== Tdrp, Testis development-related protein, Mus musculus ==

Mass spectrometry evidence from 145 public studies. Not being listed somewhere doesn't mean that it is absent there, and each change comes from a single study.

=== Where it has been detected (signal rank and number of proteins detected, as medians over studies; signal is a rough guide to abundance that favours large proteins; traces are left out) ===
blastocyst  no. 790 of 4300 (4 studies, 380 to 1000)
brain endothelial cells  no. 1200 of 4300 (5 studies, 680 to 1500)
podocytes  no. 1600 of 7400 (1 study)
naive CD8+ T cells  no. 1400 of 4700 (2 studies, 1300 to 1500)
forebrain  no. 2100 of 7600 (1 study)
spleen T cells  no. 1400 of 3300 (1 study)
glomeruli  no. 2600 of 9700 (1 study)
T cells  no. 1100 of 1600 (1 study)
ovary  no. 2500 of 7900 (1 study)
visceral adipose tissue  no. 2300 of 6300 (2 studies, 1100 to 3500)
activated CD4+ T cells  no. 2000 of 4800 (1 study)
CD8+ T cells  no. 2500 of 6900 (6 studies, 900 to 4400)
testis  no. 2400 of 6600 (6 studies, 1700 to 2600)
naive CD4+ T cells  no. 1900 of 3500 (2 studies, 1400 to 2400)
glomerulus  no. 2600 of 6300 (3 studies, 2200 to 4500)
hypothalamus  no. 2600 of 6300 (5 studies, 2200 to 3800)
epididymal white adipose tissue  no. 2600 of 6200 (3 studies, 1600 to 2700)
CD4+ T cells  no. 2800 of 7100 (4 studies, 1200 to 4600)
embryonic stem cells  no. 2700 of 6100 (13 studies, middle half 1900 to 4000)
morula  no. 2000 of 3300 (1 study)
subcutaneous adipose tissue  no. 3000 of 6200 (2 studies, 2400 to 3700)
subcutaneous white adipose tissue  no. 3100 of 6100 (3 studies, 2800 to 3600)
cerebellum  no. 3300 of 6900 (1 study)
late 2-cell embryo  no. 2900 of 5200 (2 studies, 2600 to 3200)
gonadal adipose tissue  no. 3200 of 6400 (1 study)
late 1-cell embryo  no. 2900 of 5200 (2 studies, 2700 to 3100)
MII oocytes  no. 2900 of 5200 (2 studies, 2600 to 3200)
midbrain  no. 2900 of 5100 (1 study)
brown adipose tissue  no. 3400 of 7000 (2 studies, 2700 to 4100)
hippocampus  no. 3200 of 6000 (5 studies, 1400 to 4400)
kidney tubules  no. 3300 of 6100 (2 studies, 3300 to 3400)
glomerular endothelial cells  no. 2700 of 4000 (1 study)
cortical GFP-negative cells  no. 3100 of 4700 (1 study)
round spermatids  no. 3600 of 6100 (2 studies, 3100 to 4100)
kidney  no. 3800 of 6700 (5 studies, 3500 to 5600)
brain  no. 3900 of 6900 (11 studies, middle half 3100 to 4400)
striatum  no. 4000 of 6700 (4 studies, 2500 to 5400)
gonadal white adipocytes  no. 4300 of 7600 (1 study)
sciatic nerve  no. 3900 of 6400 (3 studies, 3100 to 4900)
spinal cord  no. 3600 of 5400 (2 studies, 2300 to 4900)
lung  no. 3700 of 5700 (4 studies, 1000 to 6300)
liver  no. 4000 of 6600 (17 studies, middle half 3400 to 4500)
dorsal root ganglion  no. 4700 of 8800 (2 studies, 4200 to 5100)
kidney glomerulus  no. 4700 of 8800 (1 study)
Th2 cells  no. 4200 of 7200 (1 study)
lung fibroblasts  no. 4300 of 7100 (1 study)
liver sinusoidal endothelial cells  no. 4300 of 6500 (1 study)
mast cells  no. 4300 of 6600 (1 study)
cerebral cortex  no. 4700 of 7500 (2 studies, 4200 to 5200)
adipose tissue  no. 4400 of 6500 (1 study)
cultured microglia  no. 4700 of 7000 (1 study)
pancreatic islets  no. 5200 of 8500 (2 studies, 4600 to 5800)
thymus  no. 5100 of 7900 (2 studies, 4800 to 5300)
thalamus  no. 5900 of 8800 (1 study)

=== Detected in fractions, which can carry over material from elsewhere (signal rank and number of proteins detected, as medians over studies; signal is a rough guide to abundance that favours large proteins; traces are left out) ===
brain microvessels, microvascular fragments  no. 820 of 9100 (1 study)

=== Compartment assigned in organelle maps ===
cytoplasm  liver

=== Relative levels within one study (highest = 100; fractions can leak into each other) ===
blastocyst 100, 1-cell embryo 15
blastocyst 100, late 1-cell embryo 18, MII oocytes 17, late 2-cell embryo 17, down to 8-cell embryo 9

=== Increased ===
Myc knockout vs control, in splenic follicular B cells from mice, sorted and activated in culture with anti-IgM and IL-4 for 24 h: 2.3x (n=3)
blastocyst vs full-grown oocyte, in blastocysts from C57BL/6J female x PWK/PhJ male mice, cultured in vitro from 8-cell embryos vs full-grown oocytes of C57BL/6J female mice: quantified only in Blastocyst (n=2)
4 weeks vs 1 week of age, in brain of C57BL/6J mice: 1.9x (n=9)
SGC-0946 vs DMSO, in mouse CD8 T cells activated and expanded in culture for 8 days: 1.6x (n=4)
oxaliplatin (50 uM, 48 h) vs vehicle, in cultured dorsal root ganglion explants of adult wild-type mice: 1.6x (n=4)
oxaliplatin (25 uM, 48 h) vs vehicle, in cultured dorsal root ganglion explants of adult wild-type mice: 1.5x (n=4)
untreated culture for 12 h vs 0 h, in cultured early preimplantation embryos of mice: 3.2x (n=2)
2i + LIF medium vs serum + LIF medium, in 46C mouse embryonic stem cells: 2.8x (n=2)
Lsd1 knockout vs wild type, in mouse CCE embryonic stem cells: 1.8x (n=4)
Lrrc58 siRNA B vs scramble siRNA, in primary hepatocytes isolated from mouse liver, cultured: 1.6x (n=5)
lanifibranor (30 mg/kg, 21 days) vs vehicle, in liver of female Lal-/- (lysosomal acid lipase-deficient) mice: 2.9x (n=4)
hepatocyte-specific Atg7 knockout vs control, in cytoplasmic fraction of livers from 3-month-old C57BL/6 mice: 2.5x
hepatocyte Atg7 knockout with p62 S351A vs control, in cytoplasmic fraction of livers from 3-month-old C57BL/6 mice: 4.3x
high-fat diet vs normal chow diet, in liver of mice: 2.2x (n=8)
old (20 months) vs young (3 months), in right ventricle of male C57BL/6J mice: 2x (n=5)
early pachytene vs zygotene spermatocytes, in sorted male germ cells from mouse testis: 5.2x (n=3)
4 weeks vs 1 week of age, in spleen of C57BL/6J mice: quantified only in 4 weeks (n=10)

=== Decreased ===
FOXO inhibitor vs none, both under mTOR inhibitor for 5 days, in single pre-implantation mouse embryos: 1.7x (n=4)
CD3/CD28 activation for 24 h vs non-stimulated, empty vector, in primary CD4+ T cells from mice transduced with an empty vector: 2.5x (n=4)
CD3/CD28 activation for 48 h vs non-stimulated, empty vector, in primary CD4+ T cells from mice transduced with an empty vector: quantified only in Control unstimulated (n=4)
CD3/CD28 stimulation for 48 h vs not stimulated, Foxk1 knockout, in CD8+ T cells from wild-type mice: 7.5x (n=4)
24 h of epiblast-like cell induction vs untreated, in mouse embryonic stem cells (E14TG2a) differentiated towards epiblast-like cells: 2.2x (n=4)
48 h of epiblast-like cell induction vs untreated, in mouse embryonic stem cells (E14TG2a) differentiated towards epiblast-like cells: 54x (n=4)
72 h of epiblast-like cell induction vs untreated, in mouse embryonic stem cells (E14TG2a) differentiated towards epiblast-like cells: 23x (n=4)
epiblast-like stem cells (72 h) vs 2iL ground state, in mouse E14Tg2a embryonic stem cells: quantified only in 2iL ground state (n=3)
2iL to serum/LIF for 1 day vs 2iL, in mouse E14Tg2a embryonic stem cells: 2.4x (n=3)
2iL to serum/LIF for 3 days vs 2iL, in mouse E14Tg2a embryonic stem cells: 7.6x (n=3)
CHIR99021 only (PD0325901 withdrawn) for 1 day vs 2iL, in mouse E14Tg2a embryonic stem cells: 2x (n=3); this study has 3 more such comparisons
XO vs XX wild type, in female 1.8 XX mouse embryonic stem cells: 2.4x (n=6)
Klhl13 and Dusp9 heterozygous deletion vs XX wild type, in female 1.8 XX mouse embryonic stem cells: 1.5x (n=6)
wild-type LSD1 rescue vs Lsd1 knockout, in mouse CCE embryonic stem cells: 1.7x (n=4)
catalytic-mutant LSD1 (A540E/K662A) rescue vs Lsd1 knockout, in mouse CCE embryonic stem cells: 1.6x (n=4)
24 h activation with anti-CD3/CD28 vs resting, young mice, in naive CD4+ T cells purified from spleens of mice: 6.2x (n=3)
24 h 2D culture of primary hepatocytes vs whole liver, in primary hepatocytes isolated from liver of adult male C57BL/6NTac mice and 2D-cultured vs liver of adult male C57BL/6NTac mice: 6.2x (n=8)
Pkp2 conditional knockout vs control, in right ventricle of mice: 1.4x (n=5)
spared nerve injury vs sham surgery, 14 days after, in sciatic nerve of 4-week-old male mice: 1.8x (n=6)

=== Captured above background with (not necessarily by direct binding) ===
astrocyte TurboID pull-down vs tdTomato control pull-down, both PBS-injected, in streptavidin pull-downs of biotinylated proteins from cortex of adult mice with astrocyte-specific AAV expression: quantified only in TurboID PBS (n=3)
astrocyte TurboID pull-down vs tdTomato control pull-down, both LPS-injected, in streptavidin pull-downs of biotinylated proteins from cortex of adult mice with astrocyte-specific AAV expression: 7.3x (n=3)
TH-Cre;Rosa26-TurboID biotinylated-protein pull-down vs wild-type without TurboID, in streptavidin pull-downs from brainstem of adult mice: quantified only in TurboID mice (n=3)
full-length ZFP57-TurboID pull-down vs TurboID alone, in streptavidin pull-downs of biotinylated proteins from nuclei of mouse embryonic stem cells: 2.5x (n=4)
mTurbo-RBM7 (10 min biotin) vs untagged cells (10 min biotin), in streptavidin pull-downs from mouse embryonic stem cells: quantified only in RBM7 10 min (n=3)
PSD-targeted TurboID vs no TurboID, in streptavidin pull-downs from somatosensory cortex of Tlx3-Cre mice (layer 5 IT neurons): quantified only in Tlx3 PSD (n=2)
PSD-targeted TurboID vs no TurboID, in streptavidin pull-downs from somatosensory cortex of Sim1-Cre mice (layer 5 PT neurons): quantified only in Sim1 PSD (n=2)

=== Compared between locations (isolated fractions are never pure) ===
isolated brain endothelial cells vs full brain tissue, in Mus musculus: 19x higher (n=4)
dorsal spinal cord vs dorsal root ganglia, in Mus musculus: 1.6x higher (n=6)